Sus scrofa NDUFA3 (NADH dehydrogenase [ubiquinone] 1 alpha subcomplex subunit 3)

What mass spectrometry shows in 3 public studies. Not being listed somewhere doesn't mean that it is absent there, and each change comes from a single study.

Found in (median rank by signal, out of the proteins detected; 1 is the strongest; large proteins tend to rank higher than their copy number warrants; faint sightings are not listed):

- heart  no. 600 of 2400 (1 study)
- anterior pituitary cells  no. 3100 of 6400 (1 study)
- pancreas  no. 3600 of 6900 (1 study)